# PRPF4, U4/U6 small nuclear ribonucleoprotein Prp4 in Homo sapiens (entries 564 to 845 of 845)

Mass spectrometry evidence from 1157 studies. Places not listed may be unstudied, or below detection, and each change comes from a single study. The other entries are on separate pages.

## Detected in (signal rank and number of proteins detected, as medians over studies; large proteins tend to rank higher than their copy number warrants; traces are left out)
- podocytes	#1600 of 2900 (1 study)
- liver endothelial cells	#2800 of 8400 (1 study)
- synovial membrane	#2500 of 7000 (1 study)
- umbilical cord blood	#1400 of 2200 (1 study)
- teratoma	#1800 of 3400 (1 study)
- meibomian gland carcinoma cells	#1900 of 3800 (1 study)
- OE19 cells	#1800 of 3200 (1 study)
- kidney organoids	#1900 of 3800 (2 studies, 1400 to 2500)
- stem cell-derived islets	#2100 of 4700 (1 study)
- articular chondrocytes	#2600 of 7200 (1 study)
- adrenal gland	#2600 of 6900 (2 studies, 2200 to 3000)
- dental pulp stem cells	#2100 of 4400 (1 study)
- dermal fibroblasts	#2400 of 5800 (7 studies, 1500 to 3900)
- bronchial epithelial cells	#2100 of 4600 (2 studies, 2000 to 2200)
- ES-2 cells	#2200 of 4800 (1 study)
- ChiPS4 cells	#1900 of 3900 (1 study)
- Huh-7 Lunet cells	#1600 of 2700 (1 study)
- blood outgrowth endothelial cells	#2900 of 8300 (1 study)
- kidney	#2000 of 3900 (3 studies, 1900 to 4300)
- skin	#2200 of 5000 (4 studies, 930 to 3000)
- circulating osteoprogenitor cells	#1700 of 2900 (1 study)
- umbilical vein endothelial cells	#2300 of 5400 (5 studies, 1100 to 2700)
- esophagus	#2400 of 5900 (2 studies, 1600 to 3300)
- skin fibroblasts	#2100 of 4400 (7 studies, 1500 to 2900)
- RCC4 cells	#2500 of 6300 (1 study)
- pancreatic tumor epithelium	#1800 of 3200 (1 study)
- MDA-MB-415 cells	#2000 of 4000 (1 study)
- HEL cells	#2400 of 5500 (1 study)
- dermal lymphatic endothelial cells	#2200 of 4600 (1 study)
- iPSC-derived microglia	#2600 of 6700 (2 studies, 2500 to 2800)
- jejunal enterocytes	#2500 of 6200 (1 study)
- colorectal adenoma	#2300 of 5200 (2 studies, 2200 to 2500)
- monocyte-derived macrophages	#2500 of 5700 (6 studies, 920 to 3000)
- anterior lens capsule	#2400 of 5500 (1 study)
- iPSC-derived podocytes	#1900 of 3400 (1 study)
- pelvis	#2400 of 5400 (1 study)
- pleura	#2400 of 5500 (1 study)
- colorectal tumor	#2600 of 6100 (3 studies, 1900 to 2700)
- low-density neutrophils	#1900 of 3200 (1 study)
- pancreatic cancer cell lines	#2000 of 3500 (1 study)
- blood neutrophils	#2100 of 4100 (5 studies, 1600 to 2700)
- exocrine pancreas	#2500 of 5800 (2 studies, 2200 to 2900)
- JSQ-3 cells	#1900 of 3300 (1 study)
- endometrium	#2100 of 4000 (1 study)
- jejunal enteroids	#2800 of 6700 (1 study)
- lung microvascular endothelial cells	#2300 of 4600 (1 study)
- stratum corneum	#2000 of 3500 (1 study)
- OVSAHO cells	#2400 of 5000 (1 study)
- WM-266-4 cells	#1700 of 2500 (1 study)
- bone marrow mesenchymal progenitor cells	#2000 of 3500 (1 study)
- monocyte-derived mature dendritic cells (Homo sapiens with Human alphaherpesvirus 2)	#2100 of 3900 (1 study)
- mature monocyte-derived dendritic cells (Homo sapiens with human herpesvirus 2)	#2100 of 3800 (1 study)
- blastocyst	#2600 of 5800 (1 study)
- proximal tubular epithelial cells	#2700 of 6400 (1 study)
- ovarian carcinoma	#2300 of 4400 (1 study)
- limbal epithelial stem cells	#2200 of 4100 (1 study)
- amniotic fluid cells	#1800 of 2700 (1 study)
- iPSC-derived midbrain dopaminergic neurons	#2800 of 6800 (2 studies, 2200 to 3500)
- retinal pigment epithelium	#2900 of 7100 (1 study)
- microglia	#2900 of 7200 (1 study)
- SiHa cells (Homo sapiens with Human papillomavirus type 16)	#2200 of 3900 (1 study)
- Tig120 fibroblasts	#2000 of 3500 (1 study)
- HFF-1 cells (Homo sapiens with Monkeypox virus)	#1900 of 3000 (1 study)
- colon	#2400 of 4800 (3 studies, 2000 to 2600)
- differentiated neural progenitor cells	#2700 of 5900 (1 study)
- H226 cells	#2000 of 3100 (1 study)
- 2-cell embryo	#2700 of 6100 (1 study)
- colon mucosa	#2400 of 4600 (2 studies, 2200 to 2600)
- kidney tubulointerstitium	#2900 of 6800 (1 study)
- CaOV3 cells	#2500 of 5000 (1 study)
- frontal lobe	#1900 of 3000 (1 study)
- dentate gyrus	#2500 of 4900 (1 study)
- cardiac fibroblasts	#2200 of 3900 (1 study)
- monocyte-derived mature dendritic cells	#2200 of 3900 (1 study)
- bile duct	#2400 of 4600 (1 study)
- cartilage chondrocytes	#2000 of 3100 (1 study)
- synovial fibroblasts	#2800 of 6000 (1 study)
- hepatocytes	#2500 of 4800 (4 studies, 1900 to 3100)
- olfactory neuroepithelial cells	#1900 of 2900 (1 study)
- myotubes	#2500 of 4800 (1 study)
- vertebra	#2700 of 5700 (1 study)
- heart	#1900 of 2800 (1 study)
- thyroid gland	#2300 of 4100 (2 studies, 2200 to 2500)
- MUTZ-3 cells	#2300 of 4200 (1 study)
- liver	#2600 of 5000 (12 studies, middle half 2400 to 3100)
- mature monocyte-derived dendritic cells	#2200 of 3800 (1 study)
- brain	#2800 of 5700 (2 studies, 2200 to 3400)
- neutrophils	#2100 of 3200 (3 studies, 1900 to 2100)
- macrophages	#2200 of 3600 (2 studies, 2000 to 2500)
- hepatocyte-like cells	#2100 of 3300 (1 study)
- Purkinje cells	#2200 of 3400 (1 study)
- patient-derived tumoroids	#3100 of 6600 (1 study)
- exocrine pancreas parenchyma	#3000 of 5900 (1 study)
- fibroblasts (Homo sapiens with Murine respirovirus)	#3300 of 7300 (1 study)
- cardiac microtissue	#2200 of 3300 (1 study)
- skull	#2800 of 5100 (1 study)
- skeletal muscle	#2800 of 5100 (1 study)
- monocyte-derived mature dendritic cells (Homo sapiens with Human alphaherpesvirus 1)	#2500 of 3900 (1 study)
- cerebellum	#2400 of 3800 (1 study)
- iPSC-derived cardioids	#2700 of 4600 (1 study)
- jejunal mucosa	#3200 of 6400 (1 study)
- KURAMOCHI cells	#2900 of 5100 (1 study)
- QH cells	#2400 of 3500 (1 study)
- pheochromocytoma cells	#2500 of 3600 (1 study)
- primary hepatocytes	#3100 of 5400 (2 studies)
- lung	#3200 of 5800 (3 studies, 2000 to 3600)
- urinary bladder	#2800 of 4600 (1 study)
- vertebra bone marrow	#3100 of 5400 (1 study)
- rectal cancer	#2600 of 4000 (1 study)
- kidney cortex	#3300 of 6200 (1 study)
- skin organoid epidermis	#3600 of 7100 (1 study)
- intestinal organoid monolayers (Homo sapiens with microbial community)	#3400 of 6300 (1 study)
- stem cell-derived cardiomyocyte aggregates	#2700 of 4000 (1 study)
- transplanted colon organoids	#3000 of 4700 (1 study)
- colon goblet cells	#3600 of 6800 (1 study)
- left ventricle	#3300 of 5600 (2 studies, 3300 to 3400)
- nasal epithelium ALI culture	#2900 of 4300 (1 study)
- intestinal epithelial cell monolayers	#3300 of 5500 (1 study)
- skull bone marrow	#3000 of 4300 (1 study)
- nasal epithelium ALI culture (Homo sapiens with Severe acute respiratory syndrome coronavirus 2)	#3000 of 4300 (1 study)
- prefrontal cortex	#4300 of 8500 (1 study)
- thoracic aorta	#4100 of 6800 (1 study)
- pancreatic stroma	#3600 of 5300 (1 study)
- liver spheroids	#3900 of 5900 (1 study)

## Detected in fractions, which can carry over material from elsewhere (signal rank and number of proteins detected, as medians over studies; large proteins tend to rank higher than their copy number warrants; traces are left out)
- HL-60 cells, nucleus	#110 of 1300 (1 study)
- HEK293 cells, chromatin	#280 of 4500 (1 study)
- HAP1 cells, nucleus	#210 of 2400 (1 study)
- RPE1 cells, chromatin	#300 of 4600 (1 study)
- REH cells, nucleus	#190 of 1400 (1 study)
- fibroblasts, nucleus (Homo sapiens with Murine respirovirus)	#430 of 6600 (1 study)
- fibroblasts, nucleus	#440 of 6600 (1 study)
- Jurkat cells, nucleus	#250 of 1900 (1 study)
- HEK293T cells, microsomes	#480 of 6400 (1 study)
- Jurkat cells, extracellular vesicles	#390 of 3600 (1 study)
- HEK293F cells, nucleus	#490 of 5100 (1 study)
- Huh7 cells, nucleus	#450 of 4200 (1 study)
- KBM-7 cells, chromatin	#410 of 3200 (1 study)
- HEK293 cells, Sarkosyl-soluble fraction	#480 of 3300 (1 study)
- foreskin fibroblasts, nucleus	#580 of 4500 (1 study)
- coronary artery endothelial cells, nucleus	#320 of 1200 (1 study)
- U2OS cells, chromatin	#580 of 3600 (2 studies, 530 to 630)
- BEAS-2B cells, nucleus	#590 of 3600 (1 study)
- K562 cells, NP-40-soluble fraction	#750 of 5400 (1 study)
- MDA-MB-231 cells, nucleus	#730 of 4600 (1 study)
- SU-DHL-5 cells, chromatin	#660 of 3400 (1 study)
- HCT116 cells, nucleus	#670 of 3100 (4 studies, 130 to 980)
- HEK293 cells, nucleoplasm	#730 of 3700 (2 studies, 640 to 830)
- naive pluripotent stem cells, chromatin	#910 of 5600 (1 study)
- rhabdomyosarcoma cells, membranes	#860 of 4500 (1 study)
- HCT116 cells, cytoplasm	#800 of 3200 (1 study)
- kidney organoids, cellular fraction	#940 of 4100 (1 study)
- PC-3 cells, membranes	#1100 of 4600 (1 study)
- colorectal cancer cell lines, culture medium	#1100 of 4100 (1 study)
- pancreatic cancer cell lines, culture medium	#1100 of 4100 (1 study)
- kidney organoids, extracellular matrix	#1100 of 3500 (1 study)
- IMR-90 cells, insoluble fraction	#1500 of 7300 (1 study)
- lung cancer cell lines, culture medium	#1200 of 4100 (1 study)
- BLaER1 cells, chromatin	#1400 of 4800 (1 study)
- NGP cells, plasma membrane	#1600 of 5500 (1 study)
- engineered vascular tissue, ECM-enriched extract (guanidine)	#2000 of 7800 (1 study)

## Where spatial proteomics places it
- nucleus	U2OS cells, NCI-H1568 cells, NCI-H1975 cells, NCI-H2009 cells, NCI-H727 cells, Flp-In 293 cells, liver, HEK293 cells, SGBS adipocytes, SGBS preadipocytes, iNeurons, CFBE41o- cells
- high-density nucleosol, including ribosome	HCC827 cells, MCF7 cells, NCI-H322 cells, U251 cells

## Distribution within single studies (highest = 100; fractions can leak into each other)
- autonomic ganglia cancer cell lines 100, haematopoietic and lymphoid cancer cell lines 77, bone cancer cell lines 74, urinary tract cancer cells 69, down to thyroid cancer cells 32
- A375 cells 100, G-361 cells 85, RPMI-7951 cells 74, SK-MEL-3 cells 63, down to SK-MEL-1 cells 43
- KYSE-270 cells 100, SU.86.86 cells 72, COR-L24 cells 52, TT cells 36
- Panc 10.05 cells 100, SW1990 cells 98, MIA PaCa-2 cells 88, HPAC cells 80, down to PANC-1 cells 45
- A2780 cells 100, NIH:OVCAR-3 cells 87, IGROV1 cells 79, ES-2 cells 76, down to KURAMOCHI cells 49
- fractions of HEK293T cells: microsomes 100, whole 75, REEP5-positive ER membrane vesicles 42
- fractions of MDA-MB-231 cells: small extracellular vesicles 100, large extracellular vesicles 14, blebbisomes 11, motile vesicles 7

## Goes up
- colorectal cancer tumor vs adjacent normal tissue — colon tissue from colorectal cancer patients — 1.5x (n=45)
- invasive carcinoma vs FOXJ1-negative epithelium — laser-microdissected epithelial cells from human fallopian tube lesions and high-grade serous carcinoma — 1.5x (n=6)
- iPSC 201B7 vs parental dermal fibroblasts — human induced pluripotent stem cells 201B7 vs human dermal fibroblasts HDF1388 in culture — 2.5x (n=3)
- JC polyomavirus infection (day 21) vs mock infection — small extracellular vesicles from the supernatant of human iPSC-derived astrocytes — quantified only in JCPyV D21 (n=4)
- JC polyomavirus infection (day 28) vs mock infection — small extracellular vesicles from the supernatant of human iPSC-derived astrocytes — quantified only in JCPyV D28 (n=4)
- day 5 vs day 0 of doxycycline-induced NGN3 differentiation — human NGN3-inducible iPSC-derived neurons (NGN3m line) differentiated in culture — 1.5x (n=3)
- day 7 of differentiation vs day 0 iPSCs — human Ff-I01 iPSCs differentiated into hepatocyte-like cells in 2D culture — 1.5x (n=3)
- hepatocellular carcinoma tumor vs adjacent non-tumor tissue — liver tissue from patients with hepatocellular carcinoma — 2.9x (n=124)
- lymphocyte-rich hepatocellular carcinoma vs adjacent normal tissue — formalin-fixed paraffin-embedded liver tissue from patients with hepatocellular carcinoma — 4.7x (n=13)
- large cell neuroendocrine carcinoma vs adenocarcinoma — early-stage non-small cell lung cancer tumours — 1.3x (n=10)
- doxycycline-induced expanded PABPN1 (Ala16) vs vehicle — cytosolic fraction of human MB135 myoblasts with inducible PABPN1 Ala16 — 1.7x (n=3)
- hypoxia (1% O2) vs normoxia — mitochondria isolated from human MCF-7 cells — 3.2x
- retinoic acid (7 days) vs vehicle — human SH-SY5Y neuroblastoma cells — 1.6x (n=3)
- oxaliplatin vs untreated, both with scramble siRNA — human SW620 colorectal cancer cells — 5.7x (n=3)
- oxaliplatin vs untreated, both with OGT knockdown — human SW620 colorectal cancer cells — 2.7x (n=3)

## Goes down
- 4 Gy ionizing radiation vs unirradiated, both PRDX6 knockdown — human A549 lung carcinoma cells — 1.6x (n=3)
- EBV infection (7 days) vs uninfected — primary B cells isolated from human peripheral blood and cultured — 1.4x (n=3)
- day 70 vs day 0 of differentiation — human cerebral organoids derived from stem cells — 1.4x (n=4)
- day 120 vs day 0 of differentiation — human cerebral organoids derived from stem cells — 1.5x (n=4)
- cortical organoids (BrainPhys medium) vs undifferentiated iPSCs — 10-week cortical organoids differentiated from human induced pluripotent stem cells vs human induced pluripotent stem cells (UCLiOO017-A-1 line) — 1.9x (n=3)
- 90 days of differentiation vs undifferentiated stem cells — human neocortex-derived neuroepithelial stem cell cultures — 2.1x (n=3)
- 120 days of differentiation vs undifferentiated stem cells — human neocortex-derived neuroepithelial stem cell cultures — 1.7x (n=2)
- Q-VD-OPh vs DMSO vehicle — normal human epidermal keratinocytes cultured from neonatal foreskin — quantified only in DMSO vehicle (n=3)
- neoplastic parenchyma vs histologically healthy acinar parenchyma — microdissected parenchymal regions of pancreas from pancreatic ductal adenocarcinoma patients — 1.6x (n=9)
- gefitinib-resistant HCC827/GR vs parental HCC827 — human HCC827 lung adenocarcinoma cells — 1.6x (n=3)
- day 12 of hepatogenic differentiation vs day 0 undifferentiated — human induced pluripotent stem cells undergoing hepatogenic differentiation — 1.9x (n=4)
- day 12 of HC3X differentiation vs day 0 undifferentiated — human induced pluripotent stem cells undergoing hepatogenic differentiation — 2.2x (n=4)
- day 20 of HC3X differentiation vs day 0 undifferentiated — human induced pluripotent stem cells undergoing hepatogenic differentiation — 1.9x (n=4)
- miR-940 overexpression vs control pre-miR transfection — human HT-1080 fibrosarcoma cells — 1.7x (n=4)
- ionizing radiation-induced senescence vs proliferating cells — human hTERT RPE-1 retinal pigment epithelial cells — 2.3x (n=4)
- Inflachromene (5 days) vs untreated — proliferative early-passage human IMR90 lung fibroblasts — 1.5x (n=3)
- Ngn2-induced neurons (18 days) vs hiPSCs — human hiPSC-derived Ngn2-induced neurons vs human hiPSCs — 2x (n=2)
- day 8 vs day 0 of neuronal differentiation — H9 human embryonic stem cells differentiating into induced neurons by NGN2 induction — 1.6x (n=2)
- day 10 vs day 0 of neuronal differentiation — H9 human embryonic stem cells differentiating into induced neurons by NGN2 induction — 1.3x (n=2)
- 9 days of differentiation vs undifferentiated iPSCs — human iPSC-derived NGN2-induced glial-free excitatory neurons (igNeurons) differentiated from iPSCs — 1.7x (n=3)
- day 40 neurons vs undifferentiated iPSCs — human iPSC-derived NGN2-induced glial-free excitatory neurons (igNeurons) differentiated from iPSCs — 4x (n=3)
- day 7 of neuronal induction vs undifferentiated iPSCs — human iPSC-derived cells carrying doxycycline-inducible NGN2, cultured feeder-free — 1.6x (n=3)
- day 14 of neuronal induction vs undifferentiated iPSCs — human iPSC-derived cells carrying doxycycline-inducible NGN2, cultured feeder-free — 1.6x (n=3)
- pro-fibrotic conditions (no bFGF, higher seeding density) vs control (bFGF) — decellularized extracellular matrix deposited by iPSC-derived cardiac fibroblasts — 1.8x (n=3)
- day 60 vs day 5 of maturation, cTnC D65A mutant — human iPSC-derived cardiomyocytes — 6.5x (n=3)
- day 10 of neuronal differentiation vs undifferentiated iPSCs — human KOLF2.1J iPSCs differentiated into neurons in culture — 1.7x (n=5)
- day 14 of neuronal differentiation vs undifferentiated iPSCs — human KOLF2.1J iPSCs differentiated into neurons in culture — 1.9x (n=5)
- day 21 of neuronal differentiation vs undifferentiated iPSCs — human KOLF2.1J iPSCs differentiated into neurons in culture — 2.2x (n=5)
- day 28 of neuronal differentiation vs undifferentiated iPSCs — human KOLF2.1J iPSCs differentiated into neurons in culture — 2.4x (n=5)
- day 21 of differentiation vs day 0 iPSCs — human Ff-I01 iPSCs differentiated into hepatocyte-like cells in 2D culture — 1.8x (n=3)
- ATP6V1E1 knockdown vs non-targeting control — lysosomes isolated by Lyso-IP from human K562 CRISPRi cells (total lysosomal extract) — 2x (n=3)
- day 15 of differentiation vs day 0, wild type — human LUHMES cells differentiated towards neurons in culture — 1.5x (n=3)
- ruxolitinib vs untreated, both in hypoxia (1% O2) — mitochondria isolated from human MCF-7 cells — 4.2x
- palbociclib (7 days) vs DMSO, in serum-containing medium — human MDA-MB-231 breast cancer cells — 2x (n=2)
- palbociclib (7 days) vs DMSO, serum-free medium for the last 24 h — human MDA-MB-231 breast cancer cells — 1.7x (n=3)
- radioresistant vs parental (radiosensitive) — human MDA-MB-231 triple-negative breast cancer cells — 2x (n=3)
- day 10 vs day 1 of differentiation, with IGF1 — primary human myotubes differentiated in culture from skeletal muscle myoblasts in serum-free medium — 1.6x (n=4)
- day 8 vs day 0 of neuronal induction, 2D culture — human ReNcell neural stem cells differentiated into neurons — 1.9x (n=2)
- day 18 vs day 0 of neuronal induction, 2D culture — human ReNcell neural stem cells differentiated into neurons — 2.1x (n=2)
- day 18 vs day 0 of neuronal induction, 3D culture — human ReNcell neural stem cells differentiated into neurons — 1.5x (n=2)
- aging vs control — human WI-38 fibroblast cells — 2.2x

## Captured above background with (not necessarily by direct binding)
- HA-SARS-CoV ORF9b pull-down vs control pull-down — anti-HA pull-downs from human A549 cells expressing HA-tagged viral proteins — 2.8x (n=4)
- BirA*-TLK2 pull-down vs BirA* alone — streptavidin pull-downs of biotinylated proteins from human AD-293 cells transiently expressing BirA* fusions, grown with biotin — 2.1x (n=9)
- GFP-TAF2-IDR pull-down vs control pull-down — anti-GFP pull-downs from human cultured cells — 2.1x (n=4)
- CBX2 pull-down vs parental control — nuclear extract pull-downs from human diffuse midline glioma cells — 2.6x (n=3)
- x-alk-IAA probe with UV vs DMSO vehicle — neutravidin pull-downs of clicked probe-labeled proteins from human epithelial cancer cells — quantified only in x-alk-IAA UV (n=4)
- BirA-ADAR1 p110 vs BirA-GFP, both poly(I:C) treated — BioID proximity-labeling pull-downs from human Flp-In T-REx 293 cells — quantified only in p110 poly(I:C) (n=3)
- BirA-ADAR1 p110 EAA mutant vs BirA-GFP, both poly(I:C) treated — BioID proximity-labeling pull-downs from human Flp-In T-REx 293 cells — quantified only in p110 EAA poly(I:C) (n=3)
- RBM42-APEX2 pull-down vs parental control without APEX2, untreated — streptavidin pull-downs of biotinylated nuclear proteins from human HCT116 cells — 6.7x (n=3)
- RBM42-APEX2 pull-down vs parental control without APEX2, both etoposide-treated — streptavidin pull-downs of biotinylated nuclear proteins from human HCT116 cells — 8.5x (n=3)
- full-length RNPS1-TurboID vs NLS-TurboID control — streptavidin pull-downs of biotinylated proteins from human HEK293 Flp-In T-REx cells expressing FLAG-TurboID constructs — 2.8x (n=4)
- full-length RNPS1-UltraID vs NLS-UltraID control — streptavidin pull-downs of biotinylated proteins from human HEK293 Flp-In T-REx cells expressing Myc-UltraID constructs — 4.6x (n=4)
- BirA*Flag-tLT330 pull-down vs BirA*Flag alone — streptavidin pull-downs from human HEK293 cells — 3.9x (n=3)
- tLT330-BirA*Flag pull-down vs BirA*Flag alone — streptavidin pull-downs from human HEK293 cells — 4.2x (n=3)
- H1.2 pull-down vs empty beads — Strep-Tactin pull-downs from human HEK293T cell lysate — 87x (n=3)
- ZBTB11-GFP pull-down vs GFP alone — anti-GFP chromatin pull-downs from human HEK293T cells with doxycycline-induced GFP-tagged protein — quantified only in ZBTB11-GFP (n=2)
- ZBTB7A-GFP pull-down vs GFP alone — anti-GFP chromatin pull-downs from human HEK293T cells with doxycycline-induced GFP-tagged protein — quantified only in ZBTB7A-GFP (n=2)
- MCP-BEL1-VP16x2 pull-down vs unfused MCP pull-down — anti-FLAG pull-downs from human HEK293T cells expressing dCas9 and a CXCR4-targeting gRNA — 2.8x (n=4)
- MCP-VP16x2-BEL1 pull-down vs unfused MCP pull-down — anti-FLAG pull-downs from human HEK293T cells expressing dCas9 and a CXCR4-targeting gRNA — 2.5x (n=4)
- MCP-E1A-HSF1-MLLx3 pull-down vs unfused MCP pull-down — anti-FLAG pull-downs from human HEK293T cells expressing dCas9 and a CXCR4-targeting gRNA — 2.1x (n=4)
- MCP-VIRF2-ICP4-11-MLLx3 pull-down vs unfused MCP pull-down — anti-FLAG pull-downs from human HEK293T cells expressing dCas9 and a CXCR4-targeting gRNA — 2.5x (n=4)
- Pt1 RNA bait pull-down vs scrambled RNA bait pull-down — RNA bait pull-downs on oligo(dT) beads from human HEK293T cell lysate — 4.3x (n=3)
- probe BG135 pull-down vs control beads — streptavidin bead pull-downs from lysate of human INA-6 myeloma cells — quantified only in probe BG135 (n=3)
- PRPF6 pull-down vs no-antibody control — immunoprecipitates from iPSC-derived human neural stem cells (day 15) — quantified only in PRPF6 IP (n=4)
- EV RNA-tagged pull-down vs control, 1 h co-incubation — RNA-binding protein pull-downs from human Jurkat T cells co-incubated with EVs from RBE cells — 2.3x (n=3)
- EV RNA-tagged pull-down vs control, 3 h co-incubation — RNA-binding protein pull-downs from human Jurkat T cells co-incubated with EVs from RBE cells — 5.4x (n=3)
- EV RNA-tagged pull-down vs control, 5 h co-incubation — RNA-binding protein pull-downs from human Jurkat T cells co-incubated with EVs from RBE cells — 5.1x (n=3)
- ERα BAR vs no-primary-antibody control — BAR pull-downs from human MCF7 cells — 2.5x (n=3)
- TRIM24 pull-down vs IgG — RIME pull-downs from human MCF-7 cells — 4.1x (n=4)
- anti-ER pull-down vs rabbit IgG, both Nutlin-treated — RIME pull-downs from human MCF7 cells — 2.2x (n=4)
- SRSF7-GFP pull-down vs GFP alone, both with DMSO-free untreated cells — anti-GFP pull-downs from human MDA-MB-231 cells expressing SRSF7-GFP vs anti-GFP pull-downs from human MDA-MB-231 cells expressing GFP — 6.3x (n=4)
- vA-202 lncRNA pull-down vs beads-only control — streptavidin bead pull-downs from human ovarian cancer epithelial cell lysate — quantified only in vA-202 RNA (n=3)
- poly(I:C) vs poly(C) — nucleic acid affinity pull-downs from lysates of human THP-1 cells — 26x (n=4)
- CDK11 pull-down vs rabbit IgG, OTS964-treated cells — pull-downs from nuclear and chromatin lysates of human THP-1 cells — quantified only in CDK11 OTS964 (n=3)
- TurboID-PML wild type vs TurboID alone — streptavidin pull-downs from human U2OS cell lines stably expressing TurboID constructs — 7.3x (n=3)
- TurboID-PML 3MAS mutant vs TurboID alone — streptavidin pull-downs from human U2OS cell lines stably expressing TurboID constructs — 8.6x (n=3)
- TurboID-PML wild type vs TurboID alone, both with arsenic trioxide — streptavidin pull-downs from human U2OS cell lines stably expressing TurboID constructs — quantified only in PML WT ATO (n=3)

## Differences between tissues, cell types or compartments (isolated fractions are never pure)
- late vs early endosomes, infected without amphotericin B — Homo sapiens A549 cells — 1.6x lower (n=3)
- primary adipocytes vs stromal vascular fraction — Homo sapiens — 2x lower (n=7)
- nucleus vs cytosol, resting cells — Homo sapiens CD4+ T cells — 4.5x higher (n=3)
- isolated cerebral vessels vs bulk cortical tissue — cortical brain tissue of healthy adult humans — 5x higher (n=4)
- nucleus vs cytoplasm in mock-infected cells — Homo sapiens cultured cells — 20x higher (n=4)
- exomeres vs extracellular vesicle pellet, 2D culture — conditioned medium of human DiFi colorectal cancer cells — 4.2x lower (n=3)
- supermeres vs extracellular vesicle pellet, 2D culture — conditioned medium of human DiFi colorectal cancer cells — 15x lower (n=3)
- nuclear vs cytoplasmic fraction, mock-infected — Homo sapiens foreskin fibroblasts — 26x higher (n=3)
- nuclear fraction vs cytoplasmic fraction — Homo sapiens HEK293F cells — 15x higher (n=4)
- microsomes vs cell lysate — human HEK293T cells expressing cleavable epitope-tagged SEC61b — 1.4x higher (n=3)
- HT-29 cells vs iPSCs — Homo sapiens — 1.4x higher (n=3)
- HUVECs vs iPSCs — Homo sapiens — 2x lower (n=3)
- hiPS cells vs HEK293 cells, both carrying inducible KRAB-dCas9 — Homo sapiens — 2.1x lower (n=3)
- neurites vs somata, wild-type ZNF804A — Homo sapiens iPSC-derived cortical neurons — 3.1x lower (n=5)
- KURAMOCHI vs NIHOVCAR3 cells — Homo sapiens — 1.8x lower (n=6)
- CD44-negative GLAST-negative oligodendrocyte-like cells vs CD44-positive GLAST-positive astrocyte-like cells — sorted cells of the IDH1-mutant astrocytoma-derived line LGG275 after growth factor withdrawal — 1.5x higher (n=3)
- MCF-7 vs HEK293 cells — Homo sapiens — 1.7x higher (n=3)
- MoVes vs small EVs — extracellular vesicles from human MDA-MB-231 breast cancer cells — 14x lower (n=3)
- RKO cells vs iPSCs — Homo sapiens — 1.4x higher (n=3)
- SCC-25 cells vs HSC-6 cells — Homo sapiens — 1.6x lower (n=3)
- whole adipose tissue vs stromal vascular fraction — Homo sapiens — 1.6x lower (n=7)